== Polar metabolites in human oncocytic (Hürthle cell) thyroid tumors (HILIC, positive mode) ==

Oncocytic (Hürthle cell) thyroid tumors are packed with mitochondria and typically carry mitochondrial DNA mutations that disable respiratory complex I, along with widespread chromosome losses. Frozen surgical specimens, mostly primary carcinomas plus a few adenomas, recurrences and a metastasis, were homogenized and extracted for positive-mode hydrophilic interaction LC-MS.

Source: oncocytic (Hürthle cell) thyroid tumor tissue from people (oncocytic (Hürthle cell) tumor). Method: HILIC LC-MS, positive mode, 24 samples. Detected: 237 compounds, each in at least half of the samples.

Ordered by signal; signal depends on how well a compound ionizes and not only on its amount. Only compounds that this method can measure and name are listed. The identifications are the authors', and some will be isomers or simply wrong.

- Taurine
- Phosphocholine
- Leucine
- ADMA
- Valine
- Phenylalanine
- Isoleucine
- Methionine
- Aspartic acid
- SDMA
- SM 40:1;O2
- LPC 18:2
- Pyridoxamine
- Phytosphingosine
- Hypoxanthine
- beta-Alanine
- SM 34:1;O2
- Carnitine
- Retinol
- N1-Acetylspermine
- LPC 20:3
- Homoarginine
- Cytosine
- beta-Guanidinopropionic acid
- Cystine
- Pro-Gly
- Ala-Ala
- PE P-36:5
- PE 38:4
- Choline
- 2-Aminoisobutyric acid
- Cys-Gly
- PC O-36:5
- PE 36:2
- PE P-38:5
- Inosine
- Cytidine
- N-Acetylphenylalanine
- 5-Hydroxytryptophol
- Gly-Gly
- Betaine
- LPC 16:0
- CAR 2:0
- CAR 18:1;OH
- Carnosine
- PC 34:3
- PE P-38:6
- Arginine
- Leu-Gly
- Creatine
- Imidazoleacetic acid
- CAR 16:0;OH
- Spermidine
- LPE 18:0
- Guanine
- Cer 18:1;O2/16:0
- PC 30:0
- LPC 20:1
- Lysine
- Proline
- SM 38:1;O2
- Guanosine
- Glutamine
- LPC 22:6
- PE P-38:7
- PE 40:6
- Glycerophosphocholine
- LPC 18:0
- PE 36:4
- Pantothenic acid
- PE P-40:7
- PE 34:2
- Cer 18:1;O2/24:1
- CAR 4:0;OH
- Deoxyguanosine
- LPE 18:3
- PC O-38:6
- SM with a 18:0 acyl chain
- gamma-Glu-Cys
- PE 34:0
- CAR 3:0;DC
- PE 38:6
- LPC 18:1
- Biliverdin
- 5-Hydroxylysine
- Pterin
- DG 34:1
- Creatinine
- Glutamic acid
- Agmatine
- PC P-38:7
- 3-Methylhistamine
- SM with a 14:0 acyl chain
- PC O-34:3
- Ornithine
- LPC P-18:1
- NMMA
- PC 32:2
- Ectoine
- Adenosine
- LPC 18:3
- threo-Sphingosine
- PE P-34:2
- Cortisol
- Tyrosine
- CAR 4:0
- N1-Acetylspermidine
- SM 34:2;O2
- Nicotinamide
- LPE 20:1
- DMGV
- Histidine
- PE P-34:3
- LPE 20:4
- Proline betaine
- PE P-36:3
- LPC 20:4
- Gamma-butyrobetaine
- LPE 18:1
- 2-Aminooctanoic acid
- CAR 7:0
- N6,N6-Dimethyllysine
- LPC 22:4
- Argininosuccinic acid
- Tryptophan
- Bilirubin
- Asparagine
- Oleoyl glycine
- N6,N6,N6-Trimethyllysine
- Alanine
- LPC 24:0
- CAR 3:0
- CAR 18:1
- Xanthosine
- SM with a 18:1 acyl chain
- CAR 16:0
- LPE 22:6
- LPE 16:0
- Threonine
- Sphinganine
- Thiamine
- CAR 18:0
- 6,8-Dihydroxypurine
- 5-Hydroxytryptophan
- CAR 18:2
- LPE 18:2
- Serine
- S-Methylcysteine S-oxide
- LPE 20:0
- Biopterin
- LPC P-16:1
- Deoxyadenosine
- 1-Methyladenosine
- N1-Methyl-2-pyridone-5-carboxamide
- LPC 16:1
- 3-Methylhistidine
- CAR 14:0
- N-Acetylgalactosamine
- 1-Methylguanosine
- Xanthine
- Pseudouridine
- CAR 5:0
- Phenylacetylglutamine
- CAR 20:0
- 1-Methylnicotinamide
- Guanidinoacetic acid
- Urocanic acid
- CAR 20:4
- LPC 20:5
- Cadaverine
- N-Acetylaspartic acid
- Neopterin
- N6-Acetyllysine
- Homocysteine
- Hydroxyproline
- GABA
- Glycine
- Citrulline
- PC 34:2
- CAR 6:0
- 7-Methylguanine
- CAR 14:1
- Myristoleic acid
- LPC 14:0
- N-Acetylmethionine
- Uric acid
- Trigonelline
- 2-Methylguanosine
- N2,N2-Dimethylguanosine
- Histamine
- Hypotaurine
- Linoleoyl ethanolamide
- Putrescine
- CAR 14:2
- DG 34:2
- PC 36:2
- 1-Methylhistamine
- Methionine sulfoxide
- Sphingosine
- Pantothenol
- CAR 12:0
- N1,N12-Diacetylspermine
- Hippuric acid
- 1-Methylguanine
- N-Methylproline
- Glu-Lys
- Pipecolic acid
- LPC 22:5
- N4-Acetylcytidine
- N-alpha-Acetylarginine
- Cyclohexylamine
- CAR 5:1
- N-Acetylalanine
- CAR DC 3:0;Me
- Anserine
- Dimethylglycine
- CAR 26:0
- 4-Acetamidobutanoic acid
- C-Glycosyltryptophan
- 4-Guanidinobutanoic acid
- N-Lauroylglycine
- Cortisone
- Kynurenic acid
- CAR 5:0;DC
- 4-Hydroxyhippuric acid
- N-Acetylornithine
- Glycodeoxycholic acid or Glycochenodeoxycholic acid
- N-Acetylputrescine
- Allantoin
- CAR 8:0
- CAR 10:0
- N-Carbamoyl-beta-alanine
- CAR 12:1
- Pyroglutamic acid
- 7-Methylxanthine
- Imidazolepropionic acid
- 5-Acetylamino-6-amino-3-methyluracil

Taurine and phosphocholine lead, with asymmetric and symmetric dimethylarginine (ADMA, SDMA) unusually prominent. Thyroxine and triiodothyronine are not among the listed metabolites. Bilirubin and biliverdin appear, which may reflect blood or haemorrhage in the specimens.